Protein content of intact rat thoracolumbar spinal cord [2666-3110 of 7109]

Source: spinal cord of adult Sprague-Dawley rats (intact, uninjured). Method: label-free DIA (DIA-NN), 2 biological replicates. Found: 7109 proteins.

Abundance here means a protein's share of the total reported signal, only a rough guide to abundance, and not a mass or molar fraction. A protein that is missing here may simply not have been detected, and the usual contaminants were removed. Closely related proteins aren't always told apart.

* Cd200 [P04218]	68 ppm
* Nf1 [A0A0G2JWL3]	68 ppm
* Glg1 [G3V8G5]	68 ppm
* Arhgef9 [A0A8I5ZMR8]	68 ppm
* Cpne1 [D4A1R8]	68 ppm
* Cbx1 [A0A8I5ZM96]	68 ppm
* Entpd2 [O35795]	68 ppm
* Gc [A6KKH1]	68 ppm
* Dmtn [A0A8I5ZXT2]	68 ppm
* Diaph1 [F1M775]	68 ppm
* Cpped1 [Q66H71]	68 ppm
* Tax1bp1 [Q66HA4]	68 ppm
* Tmt1a [Q3KRE2]	68 ppm
* Safb2 [A0A8I6AJV7]	68 ppm
* Mpst [P97532]	68 ppm
* Aldh18a1 [A0A8I6AAN3]	68 ppm
* Sdcbp [Q9JI92]	68 ppm
* Tmed8 [A0A8I5ZNC2]	68 ppm
* Ube2h [M0R4P9]	68 ppm
* Usp4 [B2GUZ1]	68 ppm
* Pick1 [Q9EP80]	68 ppm
* Tial1 [Q5BJN3]	68 ppm
* Ubac2 [A0A8I6AW27]	68 ppm
* Znfx1 [F1LMA9]	68 ppm
* Sez6l [A0A8I5ZKI8]	68 ppm
* Col12a1 [A0A0G2KAJ7]	68 ppm
* Snx27 [Q8K4V4]	68 ppm
* Phyhd1 [Q5BJP9]	68 ppm
* Chmp7 [D4A7H9]	68 ppm
* Exog [D3ZTW9]	68 ppm
* Epdr1 [Q5XII0]	68 ppm
* Sox9 [F1LYL9]	67 ppm
* Arpc4 [A0A8I6ALX8]	67 ppm
* Cers2 [G3V8V4]	67 ppm
* Cars2 [B2GV57]	67 ppm
* Txn2 [P97615]	67 ppm
* Tssc4 [Q5XIB1]	67 ppm
* Ap2s1 [P62744]	67 ppm
* Dennd5a [G3V7Q0]	67 ppm
* Mobp [Q63327]	67 ppm
* Tp53i11 [B3DMA0]	67 ppm
* Riok3 [A0A8I5ZZZ6]	67 ppm, seen in 1 of 2
* Slc4a1 [P23562]	67 ppm
* Dhps [Q6AY53]	67 ppm
* Hnrnpf [Q794E4]	67 ppm
* Snrk [Q63553]	67 ppm
* Blvrb [A6J9C6]	67 ppm
* Rfk [A6I0J6]	67 ppm
* Ninj2 [Q9JHE8]	67 ppm
* Mon2 [D3ZCG3]	67 ppm
* Rnf31 [E9PU29]	67 ppm
* Mtss1 [D3ZYM5]	67 ppm
* Arhgef6 [Q5XXR3]	67 ppm
* Rab18 [Q5EB77]	67 ppm
* Ptprn2 [Q63475]	67 ppm
* Hras [P20171]	67 ppm
* Gdpd1 [Q0VGK4]	67 ppm
* Mien1 [A0A8I5ZRY0]	67 ppm
* Pdia6 [Q63081]	67 ppm
* Brsk2 [A0A8I5ZQ20]	67 ppm
* Lrrc4b [P0CC10]	67 ppm
* Fer [P09760]	67 ppm
* Etf1 [Q5U2Q7]	67 ppm
* Rsu1 [D4A8F2]	67 ppm
* Lingo1 [A0A8I5ZPI2]	67 ppm
* Rpl36l7 [D4A1Q0]	67 ppm
* Tes [Q2LAP6]	67 ppm
* Ptk2 [O35346]	66 ppm
* Tpp2 [Q64560]	66 ppm
* Dut [P70583]	66 ppm
* Nudt12 [D4A2H8]	66 ppm
* Golm2 [A0A8I6AP68]	66 ppm
* Xrcc1 [Q9ESZ0]	66 ppm
* Dctn4 [Q9QUR2]	66 ppm
* Llgl1 [G3V6I1]	66 ppm
* Camkk1 [P97756]	66 ppm
* Rpl10a [A0A8I5ZVS9]	66 ppm
* Traf6 [B5DF45]	66 ppm
* Mrpl28 [D3ZJY1]	66 ppm
* Dnaja3 [A0A0G2K5E4]	66 ppm
* Map1 [P01048]	66 ppm
* Ubl3 [Q5BJT2]	66 ppm
* Frmpd3 [A0A8I5ZZJ0]	66 ppm
* Tph2 [Q8CGU9]	66 ppm
* Pyroxd2 [Q68FT3]	66 ppm
* Pcbd2 [M0RCX0]	66 ppm
* Nedd4 [Q62940]	66 ppm
* Pgrmc2 [Q5XIU9]	66 ppm
* Lnpk [A0A0G2JZ33]	66 ppm
* Necab1 [Q9ESB5]	66 ppm
* Nudcd3 [A0A8I5Y9V8]	66 ppm
* Rbm8a [Q27W01]	66 ppm
* Prkab1 [P80386]	66 ppm
* Dcun1d5 [Q5PPL2]	66 ppm
* Fars2 [Q6AYQ3]	66 ppm
* Col1a1 [P02454]	65 ppm
* Pofut1 [Q6EV70]	65 ppm
* Pls1 [A0A0G2QC04]	65 ppm
* Arhgap17 [Q99N37]	65 ppm
* Evi5l [A0A0G2JX24]	65 ppm
* Vac14 [Q80W92]	65 ppm
* Oat [P04182]	65 ppm
* Arl6ip4 [Q4V8I5]	65 ppm
* Trappc12 [D3ZE49]	65 ppm
* Slc2a13 [Q921A2]	65 ppm
* Mrpl2 [Q498T4]	65 ppm
* Pcdh17 [A0A8I5ZZ04]	65 ppm
* Fam210a [Q5XIJ4]	65 ppm
* Sarnp [Q498U4]	65 ppm
* Tiprl [A2VCX1]	65 ppm
* Elavl1 [B5DF91]	65 ppm
* Letmd1 [B0K026]	65 ppm
* Fis1 [P84817]	65 ppm
* Rpl18 [P12001]	65 ppm
* Khdrbs1 [Q91V33]	65 ppm
* Spta1 [D4A678]	65 ppm
* Itprid2 [A0A8I5ZTD5]	65 ppm
* Umps [A6IRJ8]	65 ppm
* Sh2b1 [A0A8L2QYJ5]	65 ppm
* Psmb4 [P34067]	65 ppm
* Arpc3 [B2GV73]	65 ppm
* P16391 – RT1 class I histocompatibility antigen, AA alpha chain	65 ppm
* Ubl7 [A0A8I5ZWS3]	65 ppm
* Fmnl1 [A0A0G2JYU6]	65 ppm
* Tap2 [Q6MGA3]	65 ppm
* Garnl3 [A0A0G2JX90]	65 ppm
* Tnpo2 [D3ZER6]	65 ppm
* Gas2 [G3V857]	65 ppm
* Cpe [P15087]	65 ppm
* Stx12 [G3V7P1]	65 ppm
* Tbc1d10a [F7EVS3]	65 ppm
* Plg [Q01177]	65 ppm
* Gspt2 [A0A096MJE3]	64 ppm
* Tmem59l [Q5HZE8]	64 ppm, seen in 1 of 2
* Ece1 [P42893]	64 ppm
* Trip12 [F1LP64]	64 ppm
* Glrb [P20781]	64 ppm
* Zdhhc17 [E9PTT0]	64 ppm
* Cntfr [Q08406]	64 ppm
* AABR07055492.1 [A0A8I6A9J5]	64 ppm
* Trpv2 [Q9WUD2]	64 ppm
* Rpl32 [P62912]	64 ppm
* Pld1 [D4A318]	64 ppm
* Madd [O08873]	64 ppm
* Sorbs1 [A0A8I6AFH7]	64 ppm
* Pbld [Q68G31]	64 ppm
* Snx9 [A0A8I6A3C7]	64 ppm
* Pank4 [G3V7T3]	64 ppm
* Limk1 [A0A0G2K4K5]	64 ppm
* Blmh [P70645]	64 ppm
* Eefsec [A0A8I6AN39]	64 ppm
* Cdc42ep4 [B1WC33]	64 ppm
* Ruvbl2 [A0A8I6AAZ0]	64 ppm
* Exoc2 [O54921]	64 ppm
* Gid8 [Q6YDN8]	64 ppm
* Nop58 [Q9QZ86]	64 ppm
* Cpq [Q6IRK9]	64 ppm
* Tbcd [F1M1D5]	64 ppm
* Abca1 [A0A8I5ZLK5]	64 ppm
* Osbpl6 [D4A0F3]	64 ppm
* Slc25a18 [Q505J6]	64 ppm
* Glipr2 [A0A8I5ZJ62]	64 ppm
* Mospd2 [A0A0G2K8D1]	64 ppm
* Cntnap2 [A0A8I6GH02]	64 ppm
* Cadm2 [Q1WIM2]	64 ppm
* Dctn3 [A0A8I6ACK1]	64 ppm
* Wasf1 [Q5BJU7]	64 ppm
* Mcpt10 [Q06606]	63 ppm
* Fam20b [D3ZUZ4]	63 ppm
* Snrnp40 [D4A944]	63 ppm
* Ace2 [Q5EGZ1]	63 ppm
* Gamt [P10868]	63 ppm
* Slc24a2 [O54701]	63 ppm
* Lgalsl [B4F7A3]	63 ppm
* Fam114a2 [A0A8I6APK7]	63 ppm
* Dysf [A0A0G2K7B6]	63 ppm
* Apc [A0A0G2K8G0]	63 ppm
* Tollip [A2RUW1]	63 ppm
* Ufc1 [Q6BBI8]	63 ppm
* Larp1 [A0A8I6GJC3]	63 ppm
* Prrc2a [Q6MG48]	63 ppm
* Uap1 [D3ZF39]	63 ppm
* Emc4 [D4A0W1]	63 ppm
* Cnot9 [Q5PQL2]	63 ppm
* Arcn1 [Q66H80]	63 ppm
* Fam185a [A0A8I6AHV7]	63 ppm
* Ggt7 [Q99MZ4]	63 ppm
* Gna11 [Q9JID2]	63 ppm
* Brcc3 [B2RYM5]	62 ppm
* Slc1a4 [A6JQ21]	62 ppm
* Pfkfb2 [Q9JJH5]	62 ppm
* Nup133 [A0A8I6A7P7]	62 ppm
* Gdap1l1 [B4F774]	62 ppm
* Samhd1 [D3Z898]	62 ppm
* Atxn2 [A0A8I6ATU9]	62 ppm
* Mblac1 [Q6AYD1]	62 ppm
* Serpinb9 [A0A8I6AAC0]	62 ppm
* Ufsp2 [Q5XIB4]	62 ppm
* Taf15 [A0A0G2K3Z7]	62 ppm
* M6pr [Q6AY20]	62 ppm
* Nudt19 [Q6AYD9]	62 ppm
* Atp2b4 [Q64542]	62 ppm
* Atp6ap1 [A0A8I6ADV4]	62 ppm
* Acaca [A0A8I6AJY1]	62 ppm
* Ctps1 [F7F0L0]	62 ppm
* Htatsf1 [D4A997]	62 ppm
* L2hgdh [D3ZVS2]	62 ppm
* Coq4 [Q4FZU1]	62 ppm
* Abhd4 [D3ZAW4]	62 ppm
* Pla2g7 [A6JJ35]	62 ppm
* Git1 [Q9Z272]	62 ppm
* Gab2 [Q9EQH1]	62 ppm
* Rmdn1 [Q4G069]	62 ppm
* D2hgdh [P84850]	62 ppm
* Cp [A0A0G2K9I6]	62 ppm
* Afm [P36953]	62 ppm
* Pde1b [Q01066]	62 ppm
* Zfyve19 [A0A8J8Y9Q4]	62 ppm
* Nhsl2 [A0A8I5ZLN0]	62 ppm, seen in 1 of 2
* Rraga [Q63486]	62 ppm
* Serinc5 [Q63175]	62 ppm
* Sgtb [Q80W98]	62 ppm
* Dohh [Q5PPJ4]	62 ppm
* Ndrg3 [Q6AYR2]	61 ppm
* Odr4 [A0A8I6A685]	61 ppm
* Apool [A0A8J8YNE4]	61 ppm
* Snx3 [Q5U211]	61 ppm
* Scrn3 [A0A0G2K189]	61 ppm
* Cracd [D4A5F4]	61 ppm
* Zdhhc20 [A0A8I6AR22]	61 ppm
* Tmem25 [A0A8I5ZKE2]	61 ppm
* Wipi2 [Q6AY57]	61 ppm
* Babam2 [Q6P7Q1]	61 ppm
* Poglut1 [G3V9D0]	61 ppm
* Dnajb2 [A0A8I6A5U2]	61 ppm
* Dnajb11 [Q6TUG0]	61 ppm
* Wdr47 [G3V9M3]	61 ppm
* Rims1 [Q9JIR4]	61 ppm
* Serpinc1 [F7EY53]	61 ppm
* Psmd5 [G3V8G2]	61 ppm
* Csnk2a2 [F7FH41]	61 ppm
* Myh14 [F1LNF0]	61 ppm
* Snx18 [D3ZZ38]	61 ppm
* Hp [P06866]	61 ppm
* Pde12 [Q6AXQ5]	61 ppm
* Fryl [A0A8I5ZTH4]	60 ppm
* Setd3 [G3V6U9]	60 ppm
* Tnc [A0A0G2K1L0]	60 ppm
* Fggy [A0A8I6AN02]	60 ppm
* Vps41 [A0A8I5ZWM9]	60 ppm
* H2bu1 [D3ZNZ9]	60 ppm, seen in 1 of 2
* Safb [A0A0G2JZI0]	60 ppm
* Lamb2 [P15800]	60 ppm
* Gpt2 [A0A0G2JV84]	60 ppm
* Smpd3 [D4A8L3]	60 ppm
* Phospho1 [A0A8I6A6B0]	60 ppm
* Gabrb3 [P63079]	60 ppm
* Neu3 [Q99PW5]	60 ppm
* Fam50a [G3V9M8]	60 ppm
* Hint3 [Q8K3P7]	60 ppm
* Tsn [A0A8J8YNL9]	60 ppm
* Asph [A0A0G2K2B5]	60 ppm
* Actl6b [P86173]	60 ppm
* Spp1 [P08721]	60 ppm
* Phf24 [A0A8I6GMB9]	60 ppm
* Adk [A0A0G2JSL8]	60 ppm
* C1h15orf40 [A0A8I6AFW3]	60 ppm
* Cryl1 [Q811X6]	60 ppm
* Ppp1r9a [A0A8I5ZL80]	60 ppm
* Mdp1 [D4A4U3]	60 ppm
* Eml3 [D4A4R1]	60 ppm
* Irf3 [F7EXX5]	60 ppm
* Ttc9 [D3ZS76]	60 ppm
* Tnks1bp1 [D3ZF26]	60 ppm
* Tmod1 [P70567]	60 ppm
* Cdc34 [A0A8I6AJQ8]	60 ppm
* Trim16 [D3ZW47]	60 ppm
* Minpp1 [O35217]	60 ppm
* Slc25a29 [Q5HZE0]	60 ppm
* Prpf4 [D4A7J8]	60 ppm
* Fundc2 [A0A8I6AFI8]	60 ppm
* Larp6 [D3ZCR5]	60 ppm
* Btd [Q5FVF9]	60 ppm
* Pdp1 [O88483]	60 ppm
* Cr1l [Q63135]	60 ppm
* Mul1 [D4A1H7]	60 ppm
* Lars2 [A0A8I5ZU78]	60 ppm
* Cdh20 [Q5DWV1]	60 ppm
* Rps6ka3 [D3Z8E0]	60 ppm
* Uap1l1 [B5DEH4]	60 ppm
* Apoh [A6HK92]	59 ppm
* Pcdhgc5 [A0A8I5ZRY5]	59 ppm
* Ppp1r3f [A0A8I6AHW4]	59 ppm
* Plekhd1 [B1WBU8]	59 ppm
* Lamc1 [F1MAA7]	59 ppm
* Eif3f [D4AC36]	59 ppm
* Add3 [Q62847]	59 ppm
* Dcun1d4 [A0A0G2JUZ4]	59 ppm
* Cyld [Q66H62]	59 ppm
* Aldh1a1 [P51647]	59 ppm
* Gga3 [A0A0G2JV04]	59 ppm
* Itsn2 [A0A8I6A8K6]	59 ppm
* Elac2 [Q8CGS5]	59 ppm
* Rpl27 [P61354]	59 ppm
* Arl2bp [Q4V8C5]	59 ppm
* Dhtkd1 [Q4KLP0]	59 ppm
* Sult1d1 [G3V9R3]	59 ppm
* Trappc13 [Q5M887]	59 ppm
* Chordc1 [D4A4T9]	59 ppm
* Osbpl2 [A0A8I6AI28]	59 ppm
* Dlg2 [A0A8I5ZK38]	59 ppm
* Ube2f [Q5U203]	59 ppm
* Atpaf1 [D3ZY50]	59 ppm
* Pmpcb [Q03346]	59 ppm
* Poldip3 [A0A0G2JXM5]	59 ppm
* Arl2 [O08697]	59 ppm
* Ptprc [P04157]	59 ppm
* Galns [Q32KJ6]	59 ppm
* Rhbdf1 [Q499S9]	59 ppm
* Comp [P35444]	59 ppm
* Hsd11b1 [P16232]	59 ppm
* Rasa1 [P50904]	59 ppm
* Stk24 [B0LT89]	59 ppm
* Nenf [Q6IUR5]	59 ppm
* Smap2 [A0A8J8XM71]	58 ppm
* Arglu1 [Q5BJT0]	58 ppm
* Fubp1 [Q32PX7]	58 ppm
* Stim1 [P84903]	58 ppm
* Etnk1 [D3ZXB8]	58 ppm
* Tomm22 [Q75Q41]	58 ppm
* Deptor [A0A8I5ZQX9]	58 ppm
* Timm10 [P62074]	58 ppm
* Khsrp [Q99PF5]	58 ppm
* Vamp3 [P63025]	58 ppm
* Prp4k [Q5RKH1]	58 ppm
* Ap1g1 [A0A8I5Y697]	58 ppm
* Pithd1 [A0A8I6AJ04]	58 ppm
* Slc32a1 [O35458]	58 ppm
* Uggt1 [Q9JLA3]	58 ppm
* Map4k3 [Q924I2]	58 ppm
* U2af1 [Q3KR55]	58 ppm
* Ift22 [Q5FVJ7]	58 ppm
* Nckap1 [P55161]	58 ppm
* Mbnl1 [A0A8I6B1J2]	58 ppm
* Ptpn4 [A0A8I6A599]	58 ppm
* Acadsb [P70584]	58 ppm
* Pald1 [D3ZCT5]	58 ppm
* Rbp1 [P02696]	58 ppm
* Man2b1 [F7FG85]	58 ppm
* Stx6 [Q63635]	58 ppm
* Dnajb4 [Q5XIP0]	58 ppm
* Qprt [Q5I0M2]	58 ppm
* Cacna2d2 [Q8CFG6]	58 ppm
* Dync1i1 [Q63100]	58 ppm
* Vti1a [Q9JI51]	58 ppm
* Khdrbs2 [Q920F3]	58 ppm
* Tatdn1 [A0A8I6AHP3]	58 ppm
* Ecsit [Q5XIC2]	58 ppm
* Nectin1 [F1LNP8]	58 ppm
* Rapgef4 [A0A8I6A857]	57 ppm
* Sparcl1 [P24054]	57 ppm
* Srpk2 [A0A0G2JX62]	57 ppm
* Lemd3 [A0A8I6GK62]	57 ppm
* Tbc1d24 [A0A0G2K5B0]	57 ppm
* Arhgef18 [A0A8I5ZLL3]	57 ppm
* Carmil3 [Q5XHY1]	57 ppm
* Nup93 [Q66HC5]	57 ppm
* Pde4b [A0A8I6AT13]	57 ppm
* Dock4 [A0A8I5ZXG8]	57 ppm
* Tstd3 [A0A8I6GJH7]	57 ppm
* Ctps2 [Q5U2N0]	57 ppm
* Fcho2 [D3ZYR1]	57 ppm
* Eef1akmt2 [D4A7N2]	57 ppm
* Hdhd2 [Q6AYR6]	57 ppm
* Entpd1 [P97687]	57 ppm
* Atad1 [Q505J9]	57 ppm
* Ppp1r1b [Q6J4I0]	57 ppm
* Arhgef10 [M0R3X3]	57 ppm
* Npl [Q66H59]	57 ppm
* Myo1c [Q63355]	57 ppm
* Tusc3 [A0A8I6AVS1]	57 ppm
* Niban1 [Q9ESN0]	57 ppm
* Fam91a1 [B2RYP3]	57 ppm
* Commd10 [A0A8I6GDB4]	57 ppm
* Mrps2 [D3ZY44]	57 ppm
* Prex1 [A0A8I6GLR6]	57 ppm
* Afg3l1 [A0A8I6GMC1]	57 ppm
* Htt [A0A8I6AXC3]	57 ppm
* Nubp2 [A0A8I5ZU76]	57 ppm
* Rabggtb [Q08603]	57 ppm
* Adam11 [A0A1W2Q6C2]	57 ppm
* Kank4 [A0A8I6A9C5]	57 ppm
* Nqo2 [Q6AY80]	56 ppm
* Matk [P41243]	56 ppm
* Slc37a4 [A0A0G2JTY3]	56 ppm
* Me3 [A0A8I6AK15]	56 ppm
* Myl3 [P16409]	56 ppm
* Lgi1 [Q8K4Y5]	56 ppm
* Denr [D3ZU54]	56 ppm
* Fus [Q5PQK2]	56 ppm
* Phkb [A0A8J8YFM3]	56 ppm
* Lysmd1 [Q5HZA4]	56 ppm
* Pip4k2b [O88377]	56 ppm
* Tsnax [Q9JHB5]	56 ppm
* Scfd2 [Q5U2R9]	56 ppm
* Acyp1 [A0A0G2K899]	56 ppm
* Kcnq2 [A0A8I6AIP3]	56 ppm
* Psmc5 [P62198]	56 ppm
* Gprin1 [A0A8I6AJM0]	56 ppm
* Chmp3 [Q8CGS4]	56 ppm
* Slc27a4 [G3V7V3]	56 ppm
* H1-5 [D3ZBN0]	56 ppm
* Arl15 [A0A8I5ZSX7]	56 ppm
* Ddo [D3ZDM7]	56 ppm
* Dpp10 [Q6Q629]	56 ppm
* Gfm1 [Q07803]	56 ppm
* Cdh11 [F1MAH6]	56 ppm
* Ptpn23 [F1M951]	56 ppm
* Dusp22 [A0A8I6AGY7]	56 ppm
* Fbxl16 [Q5MJ12]	56 ppm
* Dguok [A0A0G2K478]	56 ppm
* Ophn1 [P0CAX5]	56 ppm
* Chm [P37727]	56 ppm
* Cyp4x1 [Q8K4D6]	56 ppm
* Cttnbp2 [Q2IBD4]	55 ppm
* Ric8a [Q80ZG1]	55 ppm
* Pacs2 [A0A8I6A754]	55 ppm
* Sec24b [A0A8I6AF73]	55 ppm
* Atg3 [Q6AZ50]	55 ppm
* Strip1 [G3V8E2]	55 ppm
* Trim36 [A0A0G2JW11]	55 ppm
* Serpinb1a [Q4G075]	55 ppm
* Nudt9 [Q5XIG0]	55 ppm
* Cast [P27321]	55 ppm
* Htra2 [B0BNB9]	55 ppm
* Plcg2 [P24135]	55 ppm, seen in 1 of 2
* Rps10l6 [D3ZJY5]	55 ppm
* Stmn2 [P21818]	55 ppm
* Borcs5 [B1H257]	55 ppm
* Lsamp [Q62813]	55 ppm
* Pitpnb [P53812]	55 ppm
* Myh11 [A0A8I5ZNN9]	55 ppm
* Psma2 [P17220]	55 ppm
* Ppig [O55035]	55 ppm
* Arb2a [A0A1W2Q630]	55 ppm